Title: Protein abundance in untreated Klebsiella pneumoniae grown in LB medium (peptide-sensitive strain) [1-424 of 1698]

Whole-cell proteins were extracted from Klebsiella pneumoniae that is sensitive to the antimicrobial peptide PaDBS1R1. The bacteria were grown in LB broth without the peptide and analysed by label-free mass spectrometry. This untreated culture is the baseline for studying how the bacterium responds to the peptide and how resistance to it arises.

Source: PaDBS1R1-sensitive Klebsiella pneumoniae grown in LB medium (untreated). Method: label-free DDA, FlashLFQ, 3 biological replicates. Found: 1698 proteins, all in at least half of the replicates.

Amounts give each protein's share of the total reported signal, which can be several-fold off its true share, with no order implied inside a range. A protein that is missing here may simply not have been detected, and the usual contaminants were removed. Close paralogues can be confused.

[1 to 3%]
  Alkyl hydroperoxide reductase C (ahpC) [A6T679]
  Elongation factor G (fusA) [A6TEX8]
  Glyceraldehyde-3-phosphate dehydrogenase (gapA) [A6T7Q9]
  Murein lipoprotein (lpp) [A6TAE1]
  Outer membrane protein 3a (II*Gd) (ompA) [A6T751]
  Elongation factor Tu (tufA) [A6TEX7]

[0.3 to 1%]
  Pyruvate dehydrogenase E1 component (aceE) [A6T4Q7]
  Aconitate hydratase B (acnB) [A6T4R3]
  Acyl carrier protein (acpP) [A6T7F4]
  Alanine--tRNA ligase (alaS) [A6TCV9]
  Aspartate ammonia-lyase (aspA) [A6TH49]
  ATP synthase subunit alpha (atpA) [A6TG38]
  ATP synthase subunit beta (atpD) [A6TG36]
  Glucose-specific PTS system enzyme IIA component (crr) [A6TC53]
  Cold shock protein (cspC) [A6TAZ5]
  Cold shock protein E (cspE) [A6T685]
  Chaperone protein DnaK (dnaK) [A6T4F4]
  Enolase (eno) [A6TD53]
  Fructose-bisphosphate aldolase (fbaA) [A6TDT0]
  Ribosome-recycling factor (frr) [A6T4X4]
  Citrate synthase (gltA) [A6T6E9]
  Chaperonin GroEL (groEL) [A6TH53]
  Co-chaperonin GroES (groES) [A6TH52]
  DNA-binding protein (hns) [A6TAK8]
  DNA-binding protein HU-alpha (HU-2) (hupA) [A6TGQ7]
  Isocitrate dehydrogenase (icdA) [A6T7K6]
  5-hydroxyisourate hydrolase (KPN_00488) [A6T5R7]
  Uncharacterized protein (KPN_00521) [A6T5V0]
  Glutamate dehydrogenase (KPN_01492) [A6T8K3]
  Dihydrolipoyl dehydrogenase (lpdA) [A6T4Q9]
  Malate dehydrogenase (mdh) [A6TEQ3]
  Nucleoside diphosphate kinase (ndk) [A6TCD7]
  Phosphoenolpyruvate carboxykinase (ATP) (pckA) [A6TF26]
  Formate acetyltransferase 1 (pflB) [A6T6Z6]
  Phosphoglycerate kinase (pgk) [A6TDT1]
  Phosphoenolpyruvate synthase (ppsA) [A6TAG7]
  Large ribosomal subunit protein uL1 (rplA) [A6TGN6]
  Large ribosomal subunit protein uL2 (rplB) [A6TEW9]
  Large ribosomal subunit protein uL3 (rplC) [A6TEX2]
  Large ribosomal subunit protein uL4 (rplD) [A6TEX1]
  Large ribosomal subunit protein uL5 (rplE) [A6TEW0]
  Large ribosomal subunit protein uL6 (rplF) [A6TEV7]
  Large ribosomal subunit protein bL9 (rplI) [A6THB4]
  Large ribosomal subunit protein uL10 (rplJ) [A6TGN8]
  Large ribosomal subunit protein uL11 (rplK) [A6TGN5]
  Large ribosomal subunit protein bL12 (rplL) [A6TGN9]
  Large ribosomal subunit protein uL13 (rplM) [A6TEN9]
  Large ribosomal subunit protein uL14 (rplN) [A6TEW2]
  Large ribosomal subunit protein uL16 (rplP) [A6TEW5]
  Large ribosomal subunit protein bL17 (rplQ) [A6TEU7]
  Large ribosomal subunit protein bL20 (rplT) [A6TAI4]
  Large ribosomal subunit protein bL21 (rplU) [A6TEK5]
  Large ribosomal subunit protein uL22 (rplV) [A6TEW7]
  Large ribosomal subunit protein uL24 (rplX) [A6TEW1]
  Large ribosomal subunit protein bL27 (rpmA) [A6TEK4]
  Large ribosomal subunit protein uL29 (rpmC) [A6TEW4]
  DNA-directed RNA polymerase subunit beta (rpoB) [A6TGP0]
  30S ribosomal protein S1 (rpsA) [A6T703]
  Small ribosomal subunit protein uS2 (rpsB) [A6T4X1]
  Small ribosomal subunit protein uS3 (rpsC) [A6TEW6]
  Small ribosomal subunit protein uS4 (rpsD) [A6TEU9]
  Small ribosomal subunit protein uS5 (rpsE) [A6TEV5]
  Small ribosomal subunit protein uS7 (rpsG) [A6TEX9]
  Small ribosomal subunit protein uS8 (rpsH) [A6TEV8]
  Small ribosomal subunit protein uS9 (rpsI) [A6TEN8]
  Small ribosomal subunit protein uS10 (rpsJ) [A6TEX3]
  Small ribosomal subunit protein uS11 (rpsK) [A6TEV0]
  Small ribosomal subunit protein uS13 (rpsM) [A6TEV1]
  Small ribosomal subunit protein bS16 (rpsP) [A6TCL7]
  Small ribosomal subunit protein uS17 (rpsQ) [A6TEW3]
  30S ribosomal protein S20 (rpsT) [A6T4F8]
  Small ribosomal subunit protein bS21 (rpsU) [A6TE47]
  2-oxoglutarate decarboxylase (sucA) [A6T6F4]
  Dihydrolipoyllysine-residue succinyltransferase component of 2-oxoglutarate dehydrogenase complex (sucB) [A6T6F5]
  Succinate--CoA ligase [ADP-forming] subunit beta (sucC) [A6T6F6]
  Succinate--CoA ligase (sucD) [A6T6F7]
  Transaldolase (talB) [A6T4E8]
  Trigger factor (tig) [A6T5H9]
  Elongation factor Ts (tsf) [A6T4X2]

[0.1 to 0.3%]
  Biotin carboxyl carrier protein of acetyl-CoA carboxylase (accB) [A6TES2]
  Biotin carboxylase (accC) [A6TES3]
  Acetyltransferase component of pyruvate dehydrogenase complex (aceF) [A6T4Q8]
  Aldehyde-alcohol dehydrogenase (adhE) [A6TAK6]
  Adenylate kinase (adk) [A6T5N7]
  Acetylornithine/succinyldiaminopimelate aminotransferase (argD) [A6T8K4]
  Aspartate-semialdehyde dehydrogenase (asd) [A6TF52]
  Asparagine--tRNA ligase (asnS) [A6T726]
  Aminotransferase (aspC) [A6T720]
  ATP synthase subunit b (atpF) [A6TG40]
  ATP synthase gamma chain (atpG) [A6TG37]
  Bacterioferritin comigratory protein (bcp) [A6TCA3]
  NAD/NADP-dependent betaine aldehyde dehydrogenase (betB) [A6T614]
  Lysine decarboxylase 1 (cadA) [A6T5S9]
  Detox protein (cchA) [A6TC80]
  ATP-dependent Clp protease ATP-binding subunit ClpX (clpX) [A6T5I1]
  Cyclic AMP receptor protein (crp) [A6TEZ6]
  Ubiquinol oxidase subunit 2 (cyoA) [A6T5H5]
  Cysteine synthase (cysK) [A6TC50]
  2,3,4,5-tetrahydropyridine-2,6-dicarboxylate N-succinyltransferase (dapD) [A6T4W8]
  Periplasmic serine endoprotease DegP-like (degP) [A6T4W5]
  Phosphopentomutase (deoB) [A6THZ8]
  Purine nucleoside phosphorylase DeoD-type (deoD) [A6THZ9]
  Putative glycerol dehydrogenase (dhaD) [A6TEA5]
  1,3-propanediol oxidoreductase (dhaT) [A6TEA2]
  RNA polymerase-binding transcription factor DksA (dksA) [A6T4T4]
  DNA protection during starvation protein (dps) [A6T6Q6]
  Ecotin (eco) [A6TBS4]
  Elongation factor P (efp) [A6TH65]
  3-oxoacyl-(Acyl carrier protein) synthase (fabB) [A6TC09]
  Malonyl CoA-acyl carrier protein transacylase (fabD) [A6T7F2]
  3-oxoacyl-[acyl-carrier-protein] synthase 2 (fabF) [A6T7F5]
  3-oxoacyl-[acyl-carrier-protein] reductase (fabG) [A6T7F3]
  Enoyl-[acyl-carrier-protein] reductase (fabI) [A6T7Z6]
  Fructose-1,6-bisphosphatase class 1 (fbp) [A6THE3]
  Uncharacterized protein (fdhF) [A6TH03]
  Formate dehydrogenase iron-sulfur subunit (fdoH) [A6TG84]
  Major type 1 subunit fimbrin (Pilin) (fimA) [A6TDL4]
  Periplasmic chaperone (fimC) [A6TDL6]
  Peptidyl-prolyl cis-trans isomerase (fkpA) [A6TEY5]
  Ferritin (ftn) [A6TB57]
  Cell division protein FtsZ (ftsZ) [A6T4N8]
  Fumarate hydratase class I (fumA) [A6T8M6]
  UTP--glucose-1-phosphate uridylyltransferase (galU) [A6TAK9]
  Glycine dehydrogenase (decarboxylating) (gcvP) [A6TDR5]
  Aminomethyltransferase (gcvT) [A6TDR7]
  Glutamine synthetase (glnA) [A6TG73]
  Serine hydroxymethyltransferase (glyA) [A6TCG5]
  6-phosphogluconate dehydrogenase, decarboxylating (gnd) [A6TBE6]
  2,3-bisphosphoglycerate-dependent phosphoglycerate mutase (gpmA) [A6T6I3]
  Autonomous glycyl radical cofactor (grcA) [A6TCJ1]
  Protein GrpE (grpE) [A6TCM1]
  GMP synthase [glutamine-hydrolyzing] (guaA) [A6TCC2]
  Inosine-5'-monophosphate dehydrogenase (guaB) [A6TCC3]
  ATP-dependent zinc metalloprotease FtsH (hflB) [A6TEJ7]
  Protein HflK (hflK) [A6TH89]
  Periplasmic molecular chaperone for outer membrane proteins (hlpA) [A6T4Y0]
  Chaperone protein HtpG (htpG) [A6T5N6]
  DNA-binding protein HU-beta, NS1 (HU-1) (hupB) [A6T5I3]
  Isoleucine--tRNA ligase (ileS) [A6T4G0]
  Translation initiation factor IF-2 (infB) [A6TEI7]
  Cysteine desulfurase IscS (iscS) [A6TCF1]
  2-dehydro-3-deoxyphosphooctonate aldolase (kdsA) [A6TAN5]
  Nucleotide-binding protein KPN78578_03700 (KPN78578_03700) [A6T5G0]
  Putative thiol-alkyl hydroperoxide reductase (KPN_00354) [A6T5D5]
  DUF1471 domain-containing protein (KPN_00497) [A6T5S6]
  Putative cell envelope integrity inner membrane protein TolA (KPN_01758) [A6T9B8]
  Putative pyridoxal-dependent decarboxylase (KPN_01802) [A6T9G2]
  BON domain-containing protein (KPN_03022) [A6TCV7]
  Leucine--tRNA ligase (leuS) [A6T6A3]
  Lon protease (lon) [A6T5I2]
  Phosphate acetyltransferase (maeB) [A6TC86]
  S-adenosylmethionine synthase (metK) [A6TDV1]
  Galactose transport protein (ABC superfamily, peri_bind) (mglB) [A6TBN5]
  Cell division inhibitor, a membrane ATPase, activates minC (minD) [A6TAX4]
  Regulator of ftsI, penicillin binding protein 3, septation function (mreB) [A6TER7]
  NADH-quinone oxidoreductase subunit F (nuoF) [A6TBX0]
  Transcription termination/antitermination protein NusA (nusA) [A6TEI8]
  Transcription termination/antitermination protein NusG (nusG) [A6TGN4]
  Oligopeptide transport protein (ABC superfamily, peri_bind) (oppA) [A6TAK4]
  Peptidoglycan-associated protein (pal) [A6T6G7]
  Phosphoglucomutase (pgm) [A6T6D3]
  Phenylalanine--tRNA ligase beta subunit (pheT) [A6TAI2]
  Acid phosphatase (phoC) [A6T7R8]
  Glycerol-3-phosphate acyltransferase (plsB) [A6TGV0]
  Polyribonucleotide nucleotidyltransferase (pnp) [A6TEI3]
  Inorganic pyrophosphatase (ppa) [A6THD8]
  Oligopeptidase A (prlC) [A6TFB6]
  RNA chaperone ProQ (proQ) [A6TB02]
  Proline--tRNA ligase (proS) [A6T4Z7]
  Ribose-phosphate pyrophosphokinase (prsA) [A6TAP3]
  Phosphate acetyltransferase (pta) [A6TBY4]
  PTS family Hpr protein, phosphohistidinoprotein-hexose phosphotransferase (ptsH) [A6TC51]
  Phosphoenolpyruvate-protein phosphotransferase (ptsI) [A6TC52]
  Adenylosuccinate synthetase (purA) [A6TH93]
  Bifunctional protein PutA (putA) [A6T7A5]
  Pyruvate kinase (pykA) [A6TB24]
  Pyruvate kinase (pykF) [A6TAE0]
  Dihydroorotate dehydrogenase (quinone) (pyrD) [A6T739]
  D-ribose periplasmic binding protein (rbsB) [A6TG55]
  Transcription termination factor Rho (rho) [A6TGH1]
  6,7-dimethyl-8-ribityllumazine synthase (ribH) [A6T5E8]
  Ribose-5-phosphate isomerase A (rpiA) [A6TDS5]
  Large ribosomal subunit protein uL15 (rplO) [A6TEV3]
  Large ribosomal subunit protein uL18 (rplR) [A6TEV6]
  Large ribosomal subunit protein bL19 (rplS) [A6TCL4]
  Large ribosomal subunit protein bL25 (rplY) [A6TBR5]
  Large ribosomal subunit protein bL28 (rpmB) [A6TFM8]
  Large ribosomal subunit protein uL30 (rpmD) [A6TEV4]
  Large ribosomal subunit protein bL31 (rpmE) [A6TGC6]
  DNA-directed RNA polymerase subunit alpha (rpoA) [A6TEU8]
  DNA-directed RNA polymerase subunit beta' (rpoC) [A6TGP1]
  DNA-directed RNA polymerase subunit omega (rpoZ) [A6TFP8]
  Small ribosomal subunit protein bS6 (rpsF) [A6THB1]
  Small ribosomal subunit protein uS12 (rpsL) [A6TEY0]
  30S ribosomal protein S14 (rpsN) [A6TEV9]
  Small ribosomal subunit protein uS15 (rpsO) [A6TEI4]
  Small ribosomal subunit protein bS18 (rpsR) [A6THB3]
  Small ribosomal subunit protein uS19 (rpsS) [A6TEW8]
  Succinate dehydrogenase flavoprotein subunit (sdhA) [A6T6F2]
  Succinate dehydrogenase iron-sulfur subunit (sdhB) [A6T6F3]
  Protein translocase subunit SecA (secA) [A6T4P1]
  Protein-export protein SecB (secB) [A6TFK4]
  Serine--tRNA ligase (serS) [A6T6Z0]
  Superoxide dismutase (sodA) [A6TGB2]
  Superoxide dismutase (sodB) [A6TA04]
  Stringent starvation protein A (sspA) [A6TEN7]
  Threonine--tRNA ligase (thrS) [A6TAI7]
  Transketolase (tktA) [A6TDT3]
  Tol-Pal system protein TolB (tolB) [A6T6G6]
  Triosephosphate isomerase (tpiA) [A6TFQ6]
  Tryptophan--tRNA ligase (trpS) [A6TF08]
  Thioredoxin (trxA) [A6TGH0]
  Uridine phosphorylase (udp) [A6TGL1]
  Universal stress protein (uspA) [A6TFB3]
  NAD(P)H dehydrogenase (quinone) (wrbA) [A6T793]
  Usp domain-containing protein (ybdQ) [A6T681]
  Putative yhbH sigma 54 modulator (yfiA) [A6TCK4]
  Putative actin (yggE) [A6TDS7]
  Uncharacterized protein (yjgF) [A6THH2]
  Putative ATP-binding component of a transport system (yjjK) [A6TI05]
  Usp domain-containing protein (ynaF) [A6T8F5]
  Uncharacterized protein (yqjD) [A6TED7]

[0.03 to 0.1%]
  Acetyl-coenzyme A carboxylase carboxyl transferase subunit alpha (accA) [A6T4Y7]
  Aconitate hydratase (acnA) [A6T7Y4]
  Acridine efflux pump (acrA) [A6T5M5]
  Adenosine deaminase (add) [A6T9W8]
  Alcohol dehydrogenase (adhP) [A6T9L3]
  Alkyl hydroperoxide reductase subunit, FAD/NAD(P)-binding protein (ahpF) [A6T680]
  Class B acid phosphatase (aphA) [A6TGW3]
  Negative response regulator of genes in aerobic pathways, (Sensors, ArcB and CpxA) (arcA) [A6TI15]
  Argininosuccinate synthase (argG) [A6TEJ0]
  Arginine--tRNA ligase (argS) [A6TB43]
  Shikimate kinase 1 (aroK) [A6TF14]
  Aspartate--tRNA ligase (aspS) [A6TB35]
  N-succinylarginine dihydrolase (astB) [A6T8K6]
  ATP synthase epsilon chain (atpC) [A6TG35]
  ATP synthase subunit delta (atpH) [A6TG39]
  Outer membrane protein assembly factor BamA (bamA) [A6T4X9]
  GTP-binding elongation factor family protein (bipA) [A6TG74]
  Carbamoyl-phosphate synthase small chain (carA) [A6T4H9]
  Carbamoyl-phosphate synthase large chain (carB) [A6T4I0]
  ATP-binding component of serine protease (clpA) [A6T6Y0]
  Chaperone protein ClpB (clpB) [A6TCK0]
  ATP-dependent Clp protease proteolytic subunit (clpP) [A6T5I0]
  Copper homeostasis protein (cutF) [A6T4Z5]
  Cytochrome b(562) (cybC) [A6THE9]
  Cytochrome d terminal oxidase, polypeptide subunit I (cydA) [A6T6F8]
  Cytochrome o ubiquinol oxidase subunit I (cyoB) [A6T5H4]
  D-alanyl-D-alanine carboxypeptidase, fraction A penicillin-binding protein 5 (dacA) [A6T693]
  D-amino acid dehydrogenase (dadA) [A6TAW4]
  4-hydroxy-tetrahydrodipicolinate synthase (dapA) [A6TCA1]
  Periplasmic protein (dcrB) [A6TF91]
  ATP-dependent RNA helicase DeaD (deaD) [A6TEI1]
  Deoxyribose-phosphate aldolase (deoC) [A6THZ6]
  Putative dihydroxyacetone kinase, N-terminal domain (dhaK) [A6TEA9]
  Thiol:disulfide interchange protein (dsbA) [A6TG65]
  Deoxyuridine 5'-triphosphate nucleotidohydrolase (dut) [A6TFN1]
  Keto-hydroxyglutarate-aldolase/keto-deoxy-phosphogluconate aldolase (eda) [A6TB20]
  Ethanolamine ammonia-lyase, heavy chain (eutB) [A6TC73]
  Ethanolamine ammonia-lyase light chain (eutC) [A6TC72]
  Ethanolamine utilization protein (eutE) [A6TC78]
  Putative carboxysome structural protein, ethanolamine utilization (eutL) [A6TC71]
  Putative regulator of ethanolamine utilization (eutQ) [A6TC83]
  3-hydroxyacyl-[acyl-carrier-protein] dehydratase FabZ (fabZ) [A6T4Y2]
  Uncharacterized protein (fdoG) [A6TG85]
  Signal recognition particle protein (ffh) [A6TCL8]
  Outer membrane protein export and assembly of type 1 fimbriae (fimD) [A6TDL7]
  Peptidyl-prolyl cis-trans isomerase (fklB) [A6THB7]
  Bifunctional protein FolD (folD) [A6T5R4]
  Fumarate reductase flavoprotein subunit (frdA) [A6TH73]
  Succinate dehydrogenase iron-sulfur subunit (frdB) [A6TH72]
  Ferric uptake regulation protein (fur) [A6T6C8]
  UDP-glucose 4-epimerase (galE) [A6T6I8]
  UDP-glucose pyrophosphorylase (galF) [A6TBG2]
  Glycerol dehydrogenase (gldA) [A6TGD6]
  Glucokinase (glk) [A6TC33]
  Phosphoglucosamine mutase (glmM) [A6TEJ5]
  Glutamine ABC transporter periplasmic-binding protein (glnH) [A6T6Q5]
  Glutamine--tRNA ligase (glnS) [A6T6C3]
  Glutamate/aspartate periplasmic binding protein (gltI) [A6T6B0]
  Glutamate--tRNA ligase (gltX) [A6TC43]
  Glycine--tRNA ligase alpha subunit (glyQ) [A6TFH5]
  Glycine--tRNA ligase beta subunit (glyS) [A6TFH4]
  Phosphoheptose isomerase (gmhA) [A6T518]
  Transcription elongation factor GreA (greA) [A6TEK0]
  Glutaredoxin (grxC) [A6TFK5]
  Glutathione synthetase (gshB) [A6TDV6]
  Glutathionine S-transferase (gst) [A6T9Y3]
  DNA gyrase subunit A (gyrA) [A6TBT6]
  DNA gyrase subunit B (gyrB) [A6TG01]
  Glutamate-1-semialdehyde 2,1-aminomutase (hemL) [A6T4V8]
  Uroporphyrinogen III methylase (hemX) [A6TGI6]
  Histidine--tRNA ligase (hisS) [A6TCD3]
  ADP-L-glycero-D-manno-heptose-6-epimerase (hldD) [A6TFL4]
  ATP-dependent protease ATPase subunit HslU (hslU) [A6TGC1]
  Histidine ammonia-lyase (hutH) [A6T6L1]
  Urocanate hydratase (hutU) [A6T6L0]
  Branched-chain-amino-acid aminotransferase (ilvE) [A6TGF7]
  Translation initiation factor IF-1 (infA) [A6T6Y1]
  Translation initiation factor IF-3 (infC) [A6TAI6]
  Inosose dehydratase (iolE) [A6THJ4]
  Inositol 2-dehydrogenase (iolG) [A6THJ2]
  Catalase-peroxidase (katG) [A6T9H9]
  2-amino-3-ketobutyrate coenzyme A ligase (kbl) [A6TFL3]
  UPF0325 protein KPN78578_01770 (KPN78578_01770) [A6T4W7]
  Probable transcriptional regulatory protein KPN78578_23430 (KPN78578_23430) [A6TB33]
  Putative multidrug resistance efflux pump (KPN_01487) [A6T8J8]
  Arginine N-succinyltransferase (KPN_01494) [A6T8K5]
  8-amino-7-oxononanoate synthase (KPN_01803) [A6T9G3]
  DUF406 domain-containing protein (KPN_01911) [A6T9S1]
  Carbonic anhydrase (KPN_02014) [A6TA21]
  Putative dehydrogenase (KPN_02441) [A6TB90]
  Putative phospho-beta-glucosidase (KPN_02577) [A6TBM4]
  Putative PEP-dependent phosphotransferase enzyme III (KPN_04368) [A6TGP3]
  Putative phosphotransferase system, lactose/cellobiose-specific IIB subunit (KPN_04369) [A6TGP4]
  Putative aldehyde dehydrogenase (KPN_04670) [A6THI7]
  Putative acetolactate synthase large subunit (KPN_04674) [A6THJ1]
  Putative glucosamine-fructose-6-phosphate aminotransferase (KPN_04807) [A6THW9]
  Elongation factor 4 (lepA) [A6TCI3]
  L-lactate dehydrogenase (lldD) [A6TFK0]
  Lysine--tRNA ligase (lysS) [A6T5T1]
  Maltodextrin-binding protein (malE) [A6TGU4]
  Mannose-6-phosphate isomerase (manA) [A6T8M5]
  PTS enzyme IIAB, mannose-specific (manX) [A6TAY8]
  1,4-dihydroxy-2-naphthoyl-CoA synthase (menB) [A6TBV6]
  Methionine--tRNA ligase (metG) [A6TBK7]
  5'-methylthioadenosine/S-adenosylhomocysteine nucleosidase (mtnN) [A6T4W3]
  Chromosome partition protein MukB (mukB) [A6T716]
  UDP-N-acetylglucosamine 1-carboxyvinyltransferase (murA) [A6TEK8]
  Fe/S biogenesis protein NfuA (nfuA) [A6TF37]
  Outer membrane protein assembly factor BamC (nlpB) [A6TCA0]
  Na(+)-translocating NADH-quinone reductase subunit A (nqrA) [A6T521]
  Ribonucleoside-diphosphate reductase (nrdA) [A6TBT8]
  Ribonucleotide-diphosphate reductase beta subunit (nrdB) [A6TBT9]
  NADH-quinone oxidoreductase subunit C/D (nuoC) [A6TBX2]
  NADH-quinone oxidoreductase (nuoG) [A6TBW9]
  Oligopeptide transporter ATP-binding component (oppD) [A6TAK1]
  ATP-binding protein of oligopeptide ABC transport system (oppF) [A6TAK0]
  Activator of ntrL protein (osmE) [A6T7U1]
  Pantothenate synthetase (panC) [A6T4S9]
  Propanediol utilization: dehydratase, small subunit (pduE) [A6TDD4]
  Probable cytosol aminopeptidase (pepA) [A6THI2]
  Peptidase B (pepB) [A6TCE4]
  Aminoacyl-histidine dipeptidase (Peptidase D) (pepD) [A6T531]
  Aminopeptidase N (pepN) [A6T733]
  Xaa-Pro dipeptidase (pepQ) [A6TGM5]
  ATP-dependent 6-phosphofructokinase (pfkA) [A6TGB8]
  Phosphofructokinase (pfkB) [A6TAJ0]
  Glucose-6-phosphate isomerase (pgi) [A6TGT4]
  Phenylalanine--tRNA ligase alpha subunit (pheS) [A6TAI3]
  Maturation of antibiotic MccB17 (pmbA) [A6THE8]
  Peptidyl-prolyl cis-trans isomerase (ppiA) [A6TF02]
  Peptidyl-prolyl cis-trans isomerase (ppiB) [A6T5R1]
  Peptidylprolyl isomerase (ppiD) [A6T5I4]
  Pyrroline-5-carboxylate reductase (proC) [A6T5B0]
  Peptidyl-tRNA hydrolase (pth) [A6TAP7]
  PTS family enzyme IIC/enzyme IIB (ptsG) [A6T7G1]
  Adenylosuccinate lyase (purB) [A6T7K1]
  Phosphoribosylaminoimidazole-succinocarboxamide synthase (purC) [A6TC99]
  Bifunctional purine biosynthesis protein PurH (purH) [A6TGR3]
  Aspartate carbamoyltransferase catalytic subunit (pyrB) [A6THH4]
  CTP synthase (pyrG) [A6TD54]
  Uridylate kinase (pyrH) [A6T4X3]
  Protein RecA (recA) [A6TCW1]
  Ribonuclease E (rne) [A6T7E5]
  Ribonuclease G (rng) [A6TER3]
  Regulator of nucleoside diphosphate kinase (rnk) [A6T682]
  Ribonuclease R (rnr) [A6TH95]
  Ribulose-phosphate 3-epimerase (rpe) [A6TF10]
  50S ribosomal protein L23 (rplW) [A6TEX0]
  L-serine dehydratase (sdaB) [A6TD70]
  Protein translocase subunit SecD (secD) [A6T5E0]
  Selenide, water dikinase (selD) [A6T7R9]
  Phosphoserine aminotransferase (serC) [A6T700]
  Putative outer membrane lipoprotein (slyB) [A6T9Y9]
  Peptidyl-prolyl cis-trans isomerase (slyD) [A6TEY7]
  Single-stranded DNA-binding protein 1 (ssb1) [A6TGW7]
  Sulfurtransferase (sseA) [A6TCE0]
  Inositol-1-monophosphatase (suhB) [A6TCF4]
  Chaperone SurA (surA) [A6T4I9]
  L-threonine 3-dehydrogenase (tdh) [A6TFL2]
  Threonine synthase (thrC) [A6T4E4]
  Pole-localizer protein TmaR (tmaR) [A6TBB2]
  Trehalase 6-P hydrolase (treC) [A6THG8]
  Nucleoside channel receptor of phage T6 and colicin K (tsx) [A6T5E4]
  Aminotransferase (tyrB) [A6TGW2]
  Tyrosine--tRNA ligase (tyrS) [A6T9Y5]
  Uracil phosphoribosyltransferase (upp) [A6TCB0]
  Valine--tRNA ligase (valS) [A6THI0]
  UDP-N-acetyl-D-mannosamine dehydrogenase (wecC) [A6TGH5]
  Sec translocon accessory complex subunit YajC (yajC) [A6T5D9]
  Putative lipoprotein (yajG) [A6T5H7]
  Pectinesterase (ybhC) [A6T6K6]
  Uncharacterized protein (ybiS) [A6T6R4]
  YcaO domain-containing protein (ycaO) [A6T6Z8]
  Putative isomerase (ycgM) [A6TAX1]
  Ribosome-binding ATPase YchF (ychF) [A6TAP8]
  Conserved protein, adenine nucleotide-binding domain (ydaA) [A6T8N9]
  Putative oxidoreductase (ydfG) [A6T8V0]
  Uncharacterized protein (ydgA) [A6T8M4]
  Uncharacterized protein (ydgH) [A6T8N5]
  Glutaredoxin (ydhD) [A6TA02]
  Putative oxidoreductase, NAD(P)-linked (ydhF) [A6T9Z6]
  Putative glucose-6-phosphate 1-epimerase (yeaD) [A6T7Q8]
  AAA_PrkA domain-containing protein (yeaG) [A6T7Q5]
  Uncharacterized protein (yfbU) [A6TBY0]
  Uncharacterized protein (yfeX) [A6TC63]
  Arsenate reductase (yfgD) [A6TCA6]
  Outer membrane protein assembly factor BamD (yfiO) [A6TCK3]
  S-ribosylhomocysteine lyase (ygaG) [A6TCV3]
  tRNA-modifying protein YgfZ (ygfZ) [A6TDQ2]
  Peptidase_M48 domain-containing protein (yggG) [A6TDT4]
  Uncharacterized protein (yggL) [A6TDW7]
  Putative glutathione-like synthetase (ygiC) [A6TE26]
  Glyoxalase (yhbL) [A6TEM7]
  Uncharacterized protein (yhcB) [A6TEP1]
  RNase E specificity factor CsrD (yhdA) [A6TER8]
  Putative outer membrane protein (yiaD) [A6TFG2]
  2,3-bisphosphoglycerate-independent phosphoglycerate mutase (yibO) [A6TFK7]
  Putative alpha helix protein (yicC) [A6TFP1]
  Putative oxidoreductase, flavoprotein (yieF) [A6TG22]
  Putative transcriptional regulator with pssR (yifE) [A6TGF3]
  Putative periplasmic protein (yraP) [A6TEG9]
  Glucose-6-phosphate 1-dehydrogenase (zwf) [A6TB22]

Elongation factors Tu and G, glyceraldehyde-3-phosphate dehydrogenase and many ribosomal proteins lead the list, as expected for actively growing bacteria. The abundant envelope proteins murein lipoprotein (Lpp) and OmpA, and the nucleoid proteins HU and H-NS, also rank near the top.